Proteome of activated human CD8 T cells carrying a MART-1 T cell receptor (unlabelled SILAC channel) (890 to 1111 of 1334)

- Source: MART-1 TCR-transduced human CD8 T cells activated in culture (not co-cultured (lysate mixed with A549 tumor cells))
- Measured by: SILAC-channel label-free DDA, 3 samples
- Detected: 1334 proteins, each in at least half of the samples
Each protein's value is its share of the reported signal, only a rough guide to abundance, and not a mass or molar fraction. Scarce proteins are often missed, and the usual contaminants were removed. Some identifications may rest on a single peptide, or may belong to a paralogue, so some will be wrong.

890. Chromobox protein homolog 5 (CBX5) [59 ppm]
891. TRAF3-interacting JNK-activating modulator (TRAF3IP3) [59 ppm]
892. Lysosomal protective protein (CTSA) [58 ppm]
893. Ribose-phosphate pyrophosphokinase 1 (PRPS1) [58 ppm]
894. Eukaryotic translation initiation factor 3 subunit E (EIF3E) [58 ppm]
895. cAMP-dependent protein kinase type I-alpha regulatory subunit (PRKAR1A) [58 ppm]
896. Eukaryotic translation initiation factor 3 subunit K (EIF3K) [58 ppm]
897. Constitutive coactivator of PPAR-gamma-like protein 1 (FAM120A) [57 ppm]
898. SAM and SH3 domain-containing protein 3 (SASH3) [57 ppm, found in 2 of 3]
899. Eukaryotic translation initiation factor 2 subunit 2 (EIF2S2) [57 ppm]
900. FYN-binding protein 1 (FYB1) [57 ppm]
901. Succinate--CoA ligase [ADP/GDP-forming] subunit alpha, mitochondrial (SUCLG1) [57 ppm]
902. GMP synthase [glutamine-hydrolyzing] (GMPS) [56 ppm]
903. 28 kDa heat- and acid-stable phosphoprotein (PDAP1) [56 ppm]
904. Ribosomal protein eS27-like (RPS27L) [56 ppm]
905. Protein SEC13 homolog (SEC13) [56 ppm]
906. Small ribosomal subunit protein eS24 (RPS24) [56 ppm]
907. Phosphatidylinositol 3,4,5-trisphosphate 5-phosphatase 1 (INPP5D) [56 ppm]
908. Anterior gradient protein 2 homolog (AGR2) [56 ppm]
909. Protein flightless-1 homolog (FLII) [56 ppm]
910. rRNA-processing protein UTP23 homolog (UTP23) [56 ppm]
911. Coiled-coil-helix-coiled-coil-helix domain-containing protein 2 (CHCHD2/CHCHD2P9) [55 ppm]
912. dCTP pyrophosphatase 1 (DCTPP1) [55 ppm, found in 2 of 3]
913. NADH dehydrogenase [ubiquinone] 1 alpha subcomplex subunit 5 (NDUFA5) [55 ppm]
914. Alpha-ketoglutarate dehydrogenase component 4 (KGD4) [55 ppm]
915. 40S ribosomal protein S15a (H3BN98) [55 ppm]
916. Catenin alpha-1 (CTNNA1) [55 ppm, found in 2 of 3]
917. Casein kinase II subunit beta (CSNK2B) [54 ppm]
918. Heterogeneous nuclear ribonucleoprotein U-like protein 2 (HNRNPUL2) [54 ppm, found in 2 of 3]
919. General vesicular transport factor p115 (USO1) [54 ppm]
920. Membrane-associated progesterone receptor component 2 (PGRMC2) [54 ppm]
921. Structural maintenance of chromosomes protein 3 (SMC3) [54 ppm]
922. Protein LYRIC (MTDH) [53 ppm, found in 2 of 3]
923. Coronin-7 (CORO7) [53 ppm]
924. N-acetyl-D-glucosamine kinase (NAGK) [53 ppm]
925. Small nuclear ribonucleoprotein G (SNRPG/SNRPGP15) [53 ppm]
926. Leupaxin (LPXN) [52 ppm, found in 2 of 3]
927. DnaJ homolog subfamily C member 11 (DNAJC11) [52 ppm]
928. ADP-sugar pyrophosphatase (NUDT5) [52 ppm]
929. BolA-like protein 2 (BOLA2) [52 ppm]
930. Stomatin-like protein 2, mitochondrial (STOML2) [52 ppm]
931. Dynamin-1-like protein (DNM1L) [52 ppm, found in 2 of 3]
932. Eukaryotic translation initiation factor 3 subunit I (EIF3I) [52 ppm]
933. ATP synthase F(1) complex subunit gamma, mitochondrial (ATP5F1C) [52 ppm]
934. Putative protein-lysine deacylase ABHD14B (ABHD14B) [52 ppm, found in 2 of 3]
935. BRCA2 and CDKN1A-interacting protein (BCCIP) [52 ppm, found in 2 of 3]
936. 26S proteasome non-ATPase regulatory subunit 13 (PSMD13) [52 ppm]
937. DDRGK domain-containing protein 1 (DDRGK1) [52 ppm]
938. Succinate dehydrogenase [ubiquinone] iron-sulfur subunit, mitochondrial (SDHB) [52 ppm]
939. Double-stranded RNA-specific adenosine deaminase (ADAR) [52 ppm, found in 2 of 3]
940. Mitochondrial carrier homolog 2 (MTCH2) [51 ppm]
941. Valine--tRNA ligase, mitochondrial (VARS2) [51 ppm]
942. Glycogenin-1 (GYG1) [50 ppm]
943. Importin-5 (IPO5) [50 ppm]
944. Protein NCBP2AS2 (NCBP2AS2) [50 ppm, found in 2 of 3]
945. Mitogen-activated protein kinase 1 (MAPK1) [50 ppm]
946. Sorting nexin-1 (SNX1) [49 ppm]
947. RNA-binding protein 39 (RBM39) [49 ppm]
948. Ras-related protein Rab-2A (RAB2A) [49 ppm]
949. Eukaryotic translation initiation factor 5B (EIF5B) [49 ppm]
950. Small nuclear ribonucleoprotein E (SNRPE) [49 ppm, found in 2 of 3]
951. Thioredoxin, mitochondrial (TXN2) [48 ppm]
952. Isoleucine--tRNA ligase, cytoplasmic (IARS1) [48 ppm]
953. Apoptotic chromatin condensation inducer in the nucleus (ACIN1) [48 ppm, found in 2 of 3]
954. Ubiquilin-1 (UBQLN1) [48 ppm]
955. Carnitine O-palmitoyltransferase 1, liver isoform (CPT1A) [48 ppm, found in 2 of 3]
956. Protein transport protein Sec31A (SEC31A) [48 ppm]
957. Ribosomal protein S6 kinase alpha-3 (RPS6KA3) [48 ppm, found in 2 of 3]
958. 3-hydroxyisobutyrate dehydrogenase, mitochondrial (HIBADH) [48 ppm, found in 2 of 3]
959. Glutamine--tRNA ligase (QARS1) [48 ppm]
960. Tubulin alpha-1A chain (TUBA1A) [47 ppm, found in 2 of 3]
961. SUMO-activating enzyme subunit 2 (UBA2) [47 ppm, found in 2 of 3]
962. Golgi reassembly-stacking protein 2 (GORASP2) [47 ppm]
963. Vigilin (HDLBP) [47 ppm]
964. DmX-like protein 2 (DMXL2) [47 ppm, found in 2 of 3]
965. Regulator of chromosome condensation (RCC1) [47 ppm]
966. NADH-ubiquinone oxidoreductase 75 kDa subunit, mitochondrial (NDUFS1) [47 ppm, found in 2 of 3]
967. Alpha-endosulfine (ENSA) [47 ppm]
968. FK506-binding protein 15 (FKBP15) [47 ppm, found in 2 of 3]
969. T-cell surface glycoprotein CD3 gamma chain (CD3G) [46 ppm]
970. Cytochrome c oxidase subunit 6A1, mitochondrial (COX6A1) [46 ppm]
971. NADH dehydrogenase [ubiquinone] iron-sulfur protein 2, mitochondrial (NDUFS2) [46 ppm]
972. Casein kinase II subunit alpha (CSNK2A1/CSNK2A3) [46 ppm]
973. CDGSH iron-sulfur domain-containing protein 1 (CISD1) [46 ppm]
974. Lon protease homolog, mitochondrial (LONP1) [46 ppm]
975. SH2 domain-containing protein 1A (SH2D1A) [46 ppm, found in 2 of 3]
976. Dynein light chain 1, cytoplasmic (DYNLL1) [46 ppm]
977. Pentatricopeptide repeat-containing protein 1, mitochondrial (PTCD1) [45 ppm]
978. Caprin-1 (CAPRIN1) [45 ppm]
979. High mobility group protein HMG-I/HMG-Y (HMGA1) [45 ppm, found in 2 of 3]
980. Valine--tRNA ligase (VARS1) [45 ppm]
981. Serpin B9 (SERPINB9) [45 ppm]
982. Fructose-bisphosphate aldolase C (ALDOC) [45 ppm]
983. Unconventional myosin-If (MYO1F) [45 ppm, found in 2 of 3]
984. Splicing factor 3A subunit 1 (SF3A1) [45 ppm, found in 2 of 3]
985. Growth factor receptor-bound protein 2 (GRB2) [44 ppm]
986. 26S proteasome non-ATPase regulatory subunit 10 (PSMD10) [44 ppm, found in 2 of 3]
987. Thioredoxin-related transmembrane protein 1 (TMX1) [44 ppm]
988. Nucleobindin-2 (NUCB2) [44 ppm]
989. Coronin-1C (CORO1C) [44 ppm, found in 2 of 3]
990. Protein PBDC1 (PBDC1) [44 ppm, found in 2 of 3]
991. Granzyme M (GZMM) [44 ppm]
992. Enoyl-CoA hydratase, mitochondrial (ECHS1) [44 ppm, found in 2 of 3]
993. Large ribosomal subunit protein eL38 (RPL38) [43 ppm]
994. Glycogen phosphorylase, brain form (PYGB) [43 ppm]
995. Endophilin-B2 (SH3GLB2) [43 ppm, found in 2 of 3]
996. Prefoldin subunit 2 (PFDN2) [43 ppm]
997. Palmitoyl-protein thioesterase 1 (PPT1) [43 ppm, found in 2 of 3]
998. Vesicle-associated membrane protein 3 (VAMP3) [42 ppm]
999. Transcription elongation regulator 1 (TCERG1) [42 ppm]
1000. Slit homolog 1 protein (SLIT1) [42 ppm]
1001. FACT complex subunit SSRP1 (SSRP1) [42 ppm]
1002. Acyl carrier protein, mitochondrial (NDUFAB1) [42 ppm]
1003. Small nuclear ribonucleoprotein Sm D1 (SNRPD1) [42 ppm]
1004. CXXC motif containing zinc binding protein (CZIB) [41 ppm]
1005. Cathepsin W (CTSW) [41 ppm, found in 2 of 3]
1006. Alanine aminotransferase 2 (GPT2) [41 ppm]
1007. Zinc finger CCCH-type antiviral protein 1 (ZC3HAV1) [41 ppm]
1008. Rho-related GTP-binding protein RhoG (RHOG) [41 ppm]
1009. HLA class II histocompatibility antigen, DP alpha 1 chain (HLA-DPA1) [41 ppm, found in 2 of 3]
1010. Small ribosomal subunit protein uS14 (RPS29) [41 ppm]
1011. Lysosome-associated membrane glycoprotein 2 (LAMP2) [41 ppm]
1012. BAG family molecular chaperone regulator 2 (BAG2) [41 ppm]
1013. L-aminoadipate-semialdehyde dehydrogenase-phosphopantetheinyl transferase (AASDHPPT) [41 ppm, found in 2 of 3]
1014. Platelet-activating factor acetylhydrolase IB subunit alpha2 (PAFAH1B2) [41 ppm]
1015. Peroxiredoxin-4 (PRDX4) [41 ppm, found in 2 of 3]
1016. V-type proton ATPase catalytic subunit A (ATP6V1A) [40 ppm, found in 2 of 3]
1017. Phosphatidylinositol transfer protein beta isoform (PITPNB) [40 ppm]
1018. Secretory carrier-associated membrane protein 2 (SCAMP2) [40 ppm, found in 2 of 3]
1019. Cold shock domain-containing protein E1 (CSDE1) [40 ppm]
1020. Chromatin target of PRMT1 protein (CHTOP) [40 ppm, found in 2 of 3]
1021. RNA transcription, translation and transport factor protein (RTRAF) [40 ppm]
1022. Protein S100-A13 (S100A13) [39 ppm]
1023. ATP-dependent RNA helicase DDX1 (DDX1) [39 ppm, found in 2 of 3]
1024. SWI/SNF complex subunit SMARCC2 (SMARCC2) [39 ppm]
1025. Arginine--tRNA ligase, cytoplasmic (RARS1) [39 ppm]
1026. Serine-threonine kinase receptor-associated protein (STRAP) [39 ppm]
1027. Ubiquilin-2 (UBQLN2) [39 ppm, found in 2 of 3]
1028. Mitochondrial import receptor subunit TOM70 (TOMM70) [39 ppm]
1029. Diablo IAP-binding mitochondrial protein (DIABLO) [39 ppm, found in 2 of 3]
1030. Pyruvate dehydrogenase E1 component subunit alpha, somatic form, mitochondrial (PDHA1) [39 ppm, found in 2 of 3]
1031. Splicing factor 3B subunit 5 (SF3B5) [38 ppm]
1032. Serine/threonine-protein phosphatase 5 (PPP5C) [38 ppm, found in 2 of 3]
1033. Signal recognition particle 9 kDa protein (SRP9) [38 ppm, found in 2 of 3]
1034. PC4 and SFRS1-interacting protein (PSIP1) [38 ppm]
1035. Protein RCC2 (RCC2) [38 ppm]
1036. Protein arginine N-methyltransferase 1 (PRMT1) [38 ppm]
1037. Runt-related transcription factor 3 (RUNX3) [37 ppm]
1038. Voltage-gated potassium channel subunit beta-2 (KCNAB2) [37 ppm]
1039. Acetyl-CoA acetyltransferase, cytosolic (ACAT2) [37 ppm]
1040. Engulfment and cell motility protein 1 (ELMO1) [37 ppm, found in 2 of 3]
1041. Ubiquitin carboxyl-terminal hydrolase 14 (USP14) [37 ppm]
1042. Surfeit locus protein 4 (SURF4) [37 ppm, found in 2 of 3]
1043. Cytokine receptor-like factor 3 (CRLF3) [36 ppm, found in 2 of 3]
1044. Protein phosphatase 1G (PPM1G) [36 ppm]
1045. Delta-1-pyrroline-5-carboxylate synthase (ALDH18A1) [36 ppm]
1046. V-type proton ATPase subunit B, brain isoform (ATP6V1B2) [36 ppm]
1047. Signal recognition particle subunit SRP54 (SRP54) [36 ppm]
1048. Dolichyl-diphosphooligosaccharide--protein glycosyltransferase subunit DAD1 (DAD1) [36 ppm, found in 2 of 3]
1049. Eukaryotic translation initiation factor 3 subunit L (EIF3L) [35 ppm]
1050. 6-phosphogluconolactonase (PGLS) [35 ppm]
1051. Mitogen-activated protein kinase kinase kinase kinase 4 (MAP4K4) [35 ppm, found in 2 of 3]
1052. Leukotriene A-4 hydrolase (LTA4H) [35 ppm]
1053. Aminoacyl tRNA synthase complex-interacting multifunctional protein 2 (AIMP2) [35 ppm]
1054. Cleavage and polyadenylation specificity factor subunit 3 (CPSF3) [35 ppm]
1055. Vesicle-associated membrane protein-associated protein B/C (VAPB) [35 ppm, found in 2 of 3]
1056. SUMO-activating enzyme subunit 1 (SAE1) [35 ppm]
1057. Dynein light chain 2, cytoplasmic (DYNLL2) [35 ppm]
1058. Condensin-2 complex subunit D3 (NCAPD3) [35 ppm, found in 2 of 3]
1059. Nucleoporin NUP35 (NUP35) [35 ppm, found in 2 of 3]
1060. Extended synaptotagmin-2 (ESYT2) [35 ppm]
1061. Dedicator of cytokinesis protein 2 (DOCK2) [35 ppm]
1062. Pyridoxal kinase (PDXK) [35 ppm]
1063. Intercellular adhesion molecule 3 (ICAM3) [35 ppm]
1064. ATP-binding cassette sub-family E member 1 (ABCE1) [35 ppm, found in 2 of 3]
1065. U6 snRNA-associated Sm-like protein LSm3 (LSM3) [35 ppm]
1066. Serine/threonine-protein kinase PLK1 (PLK1) [34 ppm, found in 2 of 3]
1067. U2 small nuclear ribonucleoprotein B'' (SNRPB2) [34 ppm, found in 2 of 3]
1068. Tyrosine-protein kinase CSK (CSK) [34 ppm, found in 2 of 3]
1069. Cytoskeleton-associated protein 4 (CKAP4) [34 ppm, found in 2 of 3]
1070. Translocon-associated protein subunit gamma (SSR3) [34 ppm]
1071. Sarcoplasmic/endoplasmic reticulum calcium ATPase 3 (ATP2A3) [34 ppm, found in 2 of 3]
1072. Nucleolar protein 58 (NOP58) [34 ppm, found in 2 of 3]
1073. Peptidyl-prolyl cis-trans isomerase D (PPID) [34 ppm]
1074. Eukaryotic translation initiation factor 4E-binding protein 2 (EIF4EBP2) [34 ppm, found in 2 of 3]
1075. Protein phosphatase 3 catalytic subunit alpha (PPP3CA) [34 ppm, found in 2 of 3]
1076. Vesicle-trafficking protein SEC22b (SEC22B) [34 ppm, found in 2 of 3]
1077. Dynein axonemal heavy chain 8 (DNAH8) [33 ppm, found in 2 of 3]
1078. Small nuclear ribonucleoprotein-associated proteins B and B' (SNRPB/SNRPN) [33 ppm]
1079. Mitochondrial-processing peptidase subunit alpha (PMPCA) [33 ppm]
1080. Endoplasmic reticulum aminopeptidase 2 (ERAP2) [33 ppm]
1081. Histone acetyltransferase type B catalytic subunit (HAT1) [33 ppm, found in 2 of 3]
1082. Protein kinase C and casein kinase substrate in neurons protein 2 (PACSIN2) [33 ppm]
1083. Tumor susceptibility gene 101 protein (TSG101) [33 ppm]
1084. Transcription elongation factor SPT5 (SUPT5H) [33 ppm]
1085. Peptidyl-prolyl cis-trans isomerase FKBP11 (FKBP11) [32 ppm]
1086. Serine/arginine-rich splicing factor 10 (SRSF10) [32 ppm, found in 2 of 3]
1087. Flavin reductase (NADPH) (BLVRB) [32 ppm]
1088. NAD-dependent malic enzyme, mitochondrial (ME2) [32 ppm]
1089. Sorting nexin-12 (SNX12) [32 ppm, found in 2 of 3]
1090. Asparagine--tRNA ligase, cytoplasmic (NARS1) [32 ppm]
1091. Serine/threonine-protein phosphatase 2A catalytic subunit beta isoform (PPP2CB) [32 ppm, found in 2 of 3]
1092. U3 small nucleolar RNA-associated protein 18 homolog (UTP18) [31 ppm, found in 2 of 3]
1093. NAD(P) transhydrogenase, mitochondrial (NNT) [31 ppm]
1094. Large ribosomal subunit protein eL19 (RPL19) [31 ppm, found in 2 of 3]
1095. Superkiller complex protein 8 (SKIC8) [31 ppm, found in 2 of 3]
1096. Dual specificity mitogen-activated protein kinase kinase 1 (MAP2K1) [31 ppm]
1097. ELAV-like protein 1 (ELAVL1) [31 ppm, found in 2 of 3]
1098. RNA cytidine acetyltransferase (NAT10) [31 ppm, found in 2 of 3]
1099. Hypoxanthine-guanine phosphoribosyltransferase (HPRT1) [31 ppm, found in 2 of 3]
1100. Transcription elongation factor A protein 1 (TCEA1) [31 ppm, found in 2 of 3]
1101. Mitochondrial import receptor subunit TOM22 homolog (TOMM22) [31 ppm, found in 2 of 3]
1102. Hippocalcin-like protein 1 (HPCAL1/HPCA) [31 ppm]
1103. Transmembrane protein 43 (TMEM43) [30 ppm]
1104. Serine/threonine-protein kinase 4 (STK4) [30 ppm]
1105. Putative heat shock protein HSP 90-beta 4 (HSP90AB4P) [30 ppm, found in 2 of 3]
1106. Cell division cycle and apoptosis regulator protein 1 (CCAR1) [30 ppm, found in 2 of 3]
1107. Beta-hexosaminidase subunit beta (HEXB) [30 ppm]
1108. HLA class II histocompatibility antigen gamma chain (CD74) [30 ppm, found in 2 of 3]
1109. T cell receptor beta constant 1 (TRBC1/TRBC2) [30 ppm, found in 2 of 3]
1110. Proteasome subunit beta type-9 (PSMB9) [30 ppm]
1111. GDP-L-fucose synthase (GFUS) [30 ppm]